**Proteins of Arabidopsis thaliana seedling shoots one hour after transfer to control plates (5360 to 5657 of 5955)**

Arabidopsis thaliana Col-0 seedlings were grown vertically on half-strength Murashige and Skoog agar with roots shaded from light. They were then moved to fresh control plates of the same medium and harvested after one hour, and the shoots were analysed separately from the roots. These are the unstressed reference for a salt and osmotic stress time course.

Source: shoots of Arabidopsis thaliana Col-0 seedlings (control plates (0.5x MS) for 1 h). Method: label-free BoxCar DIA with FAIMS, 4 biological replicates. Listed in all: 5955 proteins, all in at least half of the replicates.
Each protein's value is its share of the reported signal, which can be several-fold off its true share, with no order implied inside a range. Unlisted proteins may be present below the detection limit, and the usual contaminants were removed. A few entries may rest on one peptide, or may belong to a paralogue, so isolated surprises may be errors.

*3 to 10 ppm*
Senescence-associated protein AAF, chloroplastic (AAF); Molybdenum cofactor sulfurase (ABA3); Disease resistance protein ADR2 (ADR2); Ankyrin repeat domain-containing protein, chloroplastic (AKRP); Putative pumilio homolog 16 (APUM16); Pumilio homolog 6, chloroplastic (APUM6); AT-rich interactive domain-containing protein 4 (ARID4); Protein ALTERED SEED GERMINATION 2 (ASG2); Aspartate aminotransferase, cytoplasmic isozyme 2 (ASP4); 1-aminocyclopropane-1-carboxylate oxidase homolog 6 (At1g04350); AWPM-19-like family protein (At1g04560); dentin sialophosphoprotein (AT1G05087); Pentatricopeptide repeat-containing protein At1g08610 (At1g08610); SNARE associated Golgi protein family (AT1G22850); UPF0725 protein At1g23950 (At1g23950/At1g23970); Ribosomal L32p protein family (At1g26740); BTB/POZ domain-containing protein At1g30440 (At1g30440); Patched family protein (AT1G42470.1); PII%2C uridylyltransferase (DUF2921) (At1g52780); Flavin-containing monooxygenase FMO GS-OX-like 4 (At1g62600); Probable thimet oligopeptidase (At1g67690); NHL domain-containing protein (At2g01410); BAT2 domain protein (At2g15860); Dehydrodolichyl diphosphate synthase 6 (At2g17570); Nucleotide-diphospho-sugar transferases superfamily protein (AT2G19880); GDSL esterase/lipase At2g27360 (At2g27360); LRR repeats and ubiquitin-like domain-containing protein At2g30105 (At2g30105); Probable adenylate kinase 6, chloroplastic (At2g39270).
carboxyl-terminal peptidase (DUF239) (AT2G44210); Galactose mutarotase-like superfamily protein (AT3G01590); EEIG1/EHBP1 protein amino-terminal domain protein (AT3G01810); F-box protein At3g03040 (At3g03040); Glucan endo-1,3-beta-glucosidase 4 (At3g13560); B-cell receptor-associated-like protein (At3g17780); Ribosome production factor 2 homolog (At3g23620); Cupredoxin superfamily protein (At3g27200); RNA polymerase III subunit RPC82 family protein (At3g49000); Transducin/WD40 repeat-like superfamily protein (At3g53390); Bifunctional inhibitor/lipid-transfer protein/seed storage 2S albumin superfamily protein (AT3G53980); hemerythrin HHE cation-binding domain protein (At3g54290); Adenine nucleotide alpha hydrolases-like superfamily protein (AT3G58450); Ubiquitin carboxyl-terminal hydrolase family protein (At3g58520); diphthamide synthesis DPH2 family protein (AT3G59630); EMBRYO DEFECTIVE 140 (At4g24270); AFG1-like ATPase family protein (At4g30490); DUF1997 family protein%2C putative (DUF1997) (AT4G31115); vacuole protein (AT4G33625); Probable carbohydrate esterase At4g34215 (At4g34215); transmembrane protein (AT5G08440); aldose 1-epimerase family protein (AT5G14500); vacuolar sorting-associated protein (DUF946) (At5g18490); exocyst subunit exo70 family protein F1 (At5g50380); Uncharacterized protein At5g64816 (At5g64816); Autophagy-related protein 18g (ATG18G); Histone-lysine N-methyltransferase ATXR2 (ATXR2); Transcription factor bHLH122 (BHLH122).
Calmodulin-lysine N-methyltransferase (CaMKMT); Calmodulin-binding transcription activator 3 (CAMTA3); Cation-chloride cotransporter 1 (CCC1); Carbon catabolite repressor protein 4 homolog 6 (CCR4-6); ESCRT-related protein CHMP1A (CHMP1A); Casein kinase II subunit alpha-2 (CKA2); Protein CONTINUOUS VASCULAR RING 1 (COV1/LCV1); Cytochrome c oxidase subunit 5b-2, mitochondrial (COX5B-2); CDPK-related kinase 2 (CRK2); Protein CELLULOSE SYNTHASE INTERACTIVE 3 (CSI3); Peptidyl-prolyl cis-trans isomerase CYP18-2 (CYP18-2); Cytochrome P450 711A1 (CYP711A1); Lariat debranching enzyme (DBR1); DDB1- and CUL4-associated factor homolog 1 (DCAF1); Protein DEFECTIVE IN EXINE FORMATION 1 (DEX1); Glycerol-3-phosphate dehydrogenase [NAD(+)] 1, chloroplastic (DHAPRD); Dirigent protein 14 (DIR14); DUF724 domain-containing protein 7 (DUF7); Pre-mRNA-splicing factor ATP-dependent RNA helicase DEAH1 (ESP3); Exocyst complex component EXO70B1 (EXO70B1); Bifunctional fucokinase/GDP-fucose pyrophosphorylase (FKGP); LRR receptor-like serine/threonine-protein kinase FLS2 (FLS2); ATP-dependent zinc metalloprotease FTSH 9, chloroplastic (FTSH9); Indole-3-acetic acid-amido synthetase GH3.10 (GH3.10); DExH-box ATP-dependent RNA helicase DExH10 (HEN2); Bifunctional adenosine 5'-phosphosulfate phosphorylase/adenylylsulfatase HINT4 (HINT4); Protein HASTY 1 (HST1); Isopentenyl phosphate kinase (IPK).
Sphingoid long-chain bases kinase 2, mitochondrial (LCKB2); Octanoyltransferase LIP2p, chloroplastic (LIP2P); Membrane protein of ER body 1 (MEB1); Protein MODIFIER OF SNC1 1 (MOS1); 5-methyltetrahydropteroyltriglutamate--homocysteine methyltransferase 3, chloroplastic (MS3); Protein NRT1/ PTR FAMILY 5.10 (NPF5.10); Metal transporter Nramp4 (NRAMP4); Polyadenylate-binding protein 2 (PABN2); Protein PELOTA 2 (PEL2); Probable 6-phosphogluconolactonase 1 (PGL1); Peptide chain release factor PrfB3, chloroplastic (PRFB3); U4/U6 small nuclear ribonucleoprotein Prp31 homolog (PRP31); Peroxiredoxin-2D (PRXIID/PRXIIC); Mitochondrial uncoupling protein 2 (PUMP2); Ras-related protein RABA1f (RABA1F); Ras-related protein RABE1e (RABE1E); RHOMBOID-like protein 12, mitochondrial (RBL12); Respiratory burst oxidase homolog protein D (RBOHD); BURP domain protein RD22 (RD22); Cytoplasmic 60S subunit biogenesis factor REI1 homolog 1 (REIL1); Phosphatidylcholine:diacylglycerol cholinephosphotransferase 1 (ROD1/At3g15830); Serine/arginine-rich splicing factor RS40 (RS40/RS41); Sister chromatid cohesion protein SCC4 (SCC4); Serine carboxypeptidase-like 45 (SCPL45); Serine/threonine-protein kinase 1 (SIK1); Shikimate kinase 1, chloroplastic (SK1); Sugar transport protein 1 (STP1); Protein trichome birefringence-like 16 (TBL16).
Protein trichome birefringence-like 40 (TBL40); THO complex subunit 2 (THO2); THO complex subunit 7B (THO7B); UDP-glycosyltransferase 87A2 (UGT87A2); Vacuolar protein sorting-associated protein 28 homolog 2 (VPS28-2); Tocopherol O-methyltransferase, chloroplastic (VTE4); WPP domain-containing protein 1 (WPP1).

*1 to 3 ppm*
Choline/ethanolaminephosphotransferase 1 (AAPT1/AAPT2); Ammonium transporter 1 member 3 (AMT1-3); Rac-like GTP-binding protein ARAC8 (ARAC8); Trihelix transcription factor ASIL1 (ASIL1); Asparagine synthetase [glutamine-hydrolyzing] 3 (ASN3); AP2-like ethylene-responsive transcription factor SNZ (At1g01840); Transducin/WD40 repeat-like superfamily protein (AT1G03110.1); 1-aminocyclopropane-1-carboxylate oxidase homolog 1 (At1g06620); Phosphoglycerate mutase-like protein AT74H (At1g08940); (thale cress) hypothetical protein (At1g09520); RNA-binding (RRM/RBD/RNP motifs) family protein (At1g13190); Acyl-CoA N-acyltransferases (NAT) superfamily protein (At1g21770); Metallo-hydrolase/oxidoreductase superfamily protein (At1g25375); Actin cross-linking protein (At1g27100); symplekin (At1g27595); C3HC zinc finger-like protein (At1g48950); Putative F-box protein At1g55070 (At1g55070); coiled-coil protein (AT1G55830); Phosphoglycerate mutase-like protein 2 (At1g58280); NAD(P)-linked oxidoreductase superfamily protein (At1g59960); filaggrin-like protein (AT1G64370.1).
cytochrome P450%2C family 89%2C subfamily A%2C polypeptide 5 (At1g64950); Eukaryotic aspartyl protease family protein (At1g66180); alpha/beta-Hydrolases superfamily protein (At1g74300); Uncharacterized membrane protein At1g75140 (At1g75140); DNA-directed RNA polymerase (AT1G75670); Eukaryotic aspartyl protease family protein (At1g79720); Coatomer subunit beta'-1 (At1g79990); calcium ion-binding protein (AT2G04280.1); transmembrane protein (AT2G04360); Plant basic secretory protein (BSP) family protein (At2g15220); transmembrane protein (At2g17972); alpha/beta-Hydrolases superfamily protein (At2g18245); RNA-binding ASCH domain protein (AT2G20410); Uncharacterized protein (AT2G21195); 3'-5' exonuclease domain-containing protein / K homology domain-containing protein / KH domain-containing protein (AT2G25910); Glucan endo-1,3-beta-glucosidase 14 (At2g27500); S-adenosyl-L-methionine-dependent methyltransferases superfamily protein (AT2G32170); NAD(P)-binding Rossmann-fold superfamily protein (At2g37540); Probable methyltransferase PMT23 (At2g40280); autophagy-like protein (AT2G40316.1); WEB family protein At2g40480 (At2g40480).
DUF309 domain protein (At2g41120); Ypt/Rab-GAP domain of gyp1p superfamily protein (AT2G43490); ARM repeat superfamily protein (AT3G06210); Lung seven transmembrane receptor family protein (At3g09570); SEC14 cytosolic factor family protein / phosphoglyceride transfer family protein (At3g10210); evolutionarily conserved C-terminal region 5 (AT3G13060); NOL1/NOP2/sun family protein / antitermination NusB domain-containing protein (AT3G13180.1); RNA-binding (RRM/RBD/RNP motifs) family protein (AT3G13224); GDSL esterase/lipase At3g14220 (At3g14220); clast3-like protein (At3g18940); Transmembrane emp24 domain-containing protein p24beta3 (At3g22845); Beta-glucosidase%2C GBA2 type family protein (AT3G24180); Phosphoglycerate mutase family protein (AT3G26780.1); Uncharacterized membrane protein At3g27390 (At3g27390); Zinc finger CCCH domain-containing protein 41 (At3g27700); methyltransferase (AT3G28460); FG-GAP repeat-containing protein (At3g51050); Polynucleotidyl transferase%2C ribonuclease H-like superfamily protein (At3g52905); Haloacid dehalogenase-like hydrolase (HAD) superfamily protein (At3g55960); Eukaryotic aspartyl protease family protein (AT3G59080); LETM1-like protein (AT3G59820.1).
alpha/beta-Hydrolases superfamily protein (AT3G60340); Outer arm dynein light chain 1 protein (AT4G03260.1); transducin family protein / WD-40 repeat family protein (AT4G04940); Mannose-P-dolichol utilization defect 1 protein homolog 2 (At4g07390); cytochrome P450%2C family 706%2C subfamily A%2C polypeptide 4 (At4g12300); Probable methyltransferase PMT3 (At4g14360); S-adenosyl-L-methionine-dependent methyltransferases superfamily protein (AT4G22530); KH domain-containing protein At4g26480 (At4g26480); HIT-type Zinc finger family protein (AT4G28820); CDK5RAP1-like protein (At4g36390); HEAT repeat-containing protein (AT5G01400.1); Single-stranded nucleic acid binding R3H protein (At5g05100); Zinc finger CCCH domain-containing protein 52 (At5g06770); Curculin-like (mannose-binding) lectin family protein (At5g18470); DNAJ heat shock N-terminal domain-containing protein (AT5G27240); Pathogenesis-related thaumatin superfamily protein (At5g40020); Pollen Ole e 1 allergen and extensin family protein (At5g41050); Eukaryotic aspartyl protease family protein (AT5G43100.1); Basic-leucine zipper (bZIP) transcription factor family protein (AT5G44080.1); Probable aminotransferase TAT2 (At5g53970); KH domain-containing protein At5g56140 (At5g56140).
Afadin/alpha-actinin-binding protein (AT5G57410); evolutionarily conserved C-terminal region 10 (AT5G58190); scarecrow-like transcription factor 11 (SCL11) (At5g59460); RNA binding (RRM/RBD/RNP motifs) family protein (AT5G60170); At5g64480 (AT5G64480); BSD domain-containing protein (At5g65910); GTP binding protein (At5g65960); Probable alpha-mannosidase At5g66150 (At5g66150); Ribosomal protein L25/Gln-tRNA synthetase%2C anti-codon-binding domain-containing protein (AT5G66860.1); Autophagy-related protein 11 (ATG11); Adenine nucleotide transporter BT1, chloroplastic/mitochondrial (BT1); Cathepsin B-like protease 2 (CATHB2); DUF21 domain-containing protein At4g14230 (CBSDUF2); Carbon catabolite repressor protein 4 homolog 3 (CCR4-3); Carbon catabolite repressor protein 4 homolog 4 (CCR4-4); Phosphatidate cytidylyltransferase 4, chloroplastic (CDS4); Histone H3-like centromeric protein CENH3 (CENH3); Polyadenylate-binding protein-interacting protein 3 (CID3); Casein kinase 1-like protein 2 (CKL2); Cyclin-dependent kinases regulatory subunit 1 (CKS1); Chorismate mutase 2 (CM2).
GTP 3',8-cyclase, mitochondrial (CNX2); COBRA-like protein 7 (COBL7); Calcium-dependent protein kinase 1 (CPK1); ATP-dependent Clp protease adapter protein CLPS1, chloroplastic (CPLS1); Cleavage and polyadenylation specificity factor subunit 2 (CPSF100); Cytochrome P450 71B34 (CYP71B34); Cytochrome P450 81F1 (CYP81F1); Stress-response A/B barrel domain-containing protein DABB1 (DABB1); Diacylglycerol kinase 1 (DGK1); 1,4-dihydroxy-2-naphthoyl-CoA thioesterase 1 (DHNAT1); GTP-binding protein At2g22870 (EMB2001); ADP,ATP carrier protein ER-ANT1 (ER-ANT1); Protein FLX-like 4 (FLXL4); Galacturonosyltransferase 8 (GAUT8); Glutathione hydrolase 3 (GGT3); Glutathione S-transferase U9 (GSTU9); Histone deacetylase HDT1 (HDT1); Heavy metal-associated isoprenylated plant protein 34 (HIPP34); Phytochromobilin:ferredoxin oxidoreductase, chloroplastic (HY2); Protein IQ-DOMAIN 28 (IQD28); IQ domain-containing protein IQM1 (IQM1).
J domain-containing protein required for chloroplast accumulation response 1 (JAC1); 3-ketoacyl-CoA synthase 8 (KCS8); 3-ketoacyl-CoA synthase 9 (KCS9); Kinesin-like protein KIN-7C, mitochondrial (KIN7C); Non-specific lipid-transfer protein 3 (LTP3); Non-specific lipid-transfer protein 5 (LTP5); LysM domain receptor-like kinase 3 (LYK3); Mediator of RNA polymerase II transcription subunit 16 (MED16); Mannosyl-oligosaccharide 1,2-alpha-mannosidase MNS3 (MNS3); Mitogen-activated protein kinase 3 (MPK3); Transcription termination factor MTERF5, chloroplastic (MTERF5); NAC domain containing protein 52 (NAC052); NAD(P)H-quinone oxidoreductase subunit L, chloroplastic (ndhL); Regulatory protein NPR4 (NPR4); DNA-directed RNA polymerase II subunit 7 (NRPB7); Protein N-terminal glutamine amidohydrolase (NTAQ1); C2 domain-containing protein At1g53590 (NTMC2T6.1); Nuclear pore complex protein NUP35 (NUP35); Outer envelope pore protein 21A, chloroplastic (OEP21A); O-fucosyltransferase 1 (OFUT1); Osmotin-like protein OSM34 (OSM34).
Purple acid phosphatase 15 (PAP15); Probable protein S-acyltransferase 7 (PAT07); Protein PAT1 homolog 1 (PAT1H1); Plasma membrane-associated cation-binding protein 2 (PCAP2); PWWP domain-containing protein 2 (PDP2); Inorganic phosphate transporter 1-4 (PHT1-4); Probable pectinesterase/pectinesterase inhibitor 12 (PME12); Presequence protease 2, chloroplastic/mitochondrial (PREP2); Protein PHOTOSYSTEM I ASSEMBLY 2, chloroplastic (PSA2); RAF-like serine/threonine-protein kinase 20 (RAF20); Rhomboid-like protein 19 (RBL19); RNA-binding KH domain-containing protein RCF3 (RCF3); Replication factor C subunit 2 (RFC2); E3 ubiquitin protein ligase RIE1 (RIE1); 26S proteasome non-ATPase regulatory subunit 7 homolog B (RPN8B); Small ribosomal subunit protein eS27w (RPS27D); 26S proteasome regulatory subunit 8 homolog B (RPT6B); Protein RST1 (RST1); Secretory carrier-associated membrane protein 1 (SCAMP1); Sister chromatid cohesion protein SCC2 (SCC2); Protein transport protein SEC23 G (SEC23G).
Serine hydroxymethyltransferase 7 (SHM7); Protein STRICTOSIDINE SYNTHASE-LIKE 1 (SSL1); Protein trichome birefringence-like 35 (TBL35); Tetraspanin-7 (TET7); Mitochondrial import inner membrane translocase subunit TIM22-3 (TIM22-3); Alpha,alpha-trehalose-phosphate synthase [UDP-forming] 1 (TPS1); Ubiquitin-conjugating enzyme E2 20 (UBC20); Ubiquitin-conjugating enzyme E2 27 (UBC27); Putative ubiquitin carboxyl-terminal hydrolase 11 (UBP11/UBP10/UBP9); Vegetative storage protein 2 (VSP2); Myosin-14 (XI-H).